## PMD1 (Peroxisomal and mitochondrial division factor 1) in Arabidopsis thaliana

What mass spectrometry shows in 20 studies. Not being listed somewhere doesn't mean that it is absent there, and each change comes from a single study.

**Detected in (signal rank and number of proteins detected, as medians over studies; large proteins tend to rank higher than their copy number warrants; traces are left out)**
- mature pollen — #1300 of 3700 (1 study)
- root — #1700 of 6200 (2 studies, 1000 to 2400)
- seedling — #1600 of 4900 (5 studies, 1400 to 2700)
- cell suspension culture — #1600 of 4800 (1 study)
- whole plant — #2700 of 10000 (1 study)
- leaf — #1700 of 4300 (1 study)
- leaf epidermis (Arabidopsis thaliana with Fusarium graminearum) — #2100 of 3600 (1 study)
- cultured cells — #2100 of 3500 (3 studies, 1500 to 2900)
- leaf epidermis — #2400 of 3700 (1 study)
- seed — #4500 of 7800 (1 study)

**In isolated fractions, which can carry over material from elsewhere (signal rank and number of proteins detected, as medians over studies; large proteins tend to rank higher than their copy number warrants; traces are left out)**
- root, plasma membrane — #750 of 4800 (1 study)

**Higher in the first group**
- Arabidopsis thaliana suspension cell cultures | phosphite vs phosphate-starved | 1.6x (n=4)
- whole seedlings of Arabidopsis thaliana Col-0 grown 3 days in the dark | 48 h white light vs 0 h (etiolated) | 3.6x (n=3)
- whole seedlings of Arabidopsis thaliana Col-0 grown 3 days in the dark | 72 h white light vs 0 h (etiolated) | 4.8x (n=3)
- whole seedlings of Arabidopsis thaliana Col-0 grown 3 days in the dark | 96 h white light vs 0 h (etiolated) | 4.4x (n=3)

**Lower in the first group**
- seeds of Arabidopsis thaliana accession Cvi-0 vs seeds of Arabidopsis thaliana accession Col-0 | Cvi-0 vs Col-0, imbibed seeds, polysomal fraction | 2.1x (n=3)

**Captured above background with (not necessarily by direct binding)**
- mitochondria from flower buds of Arabidopsis thaliana expressing the IMTACT construct | IMTACT affinity-purified vs crude mitochondrial fraction, flower buds | 2.8x (n=4)
- mRACE affinity purifications from seedlings of Arabidopsis thaliana | mRACE pull-down of MTF-labelled mitochondria vs wild-type negative control, seedlings | 2.6x (n=4)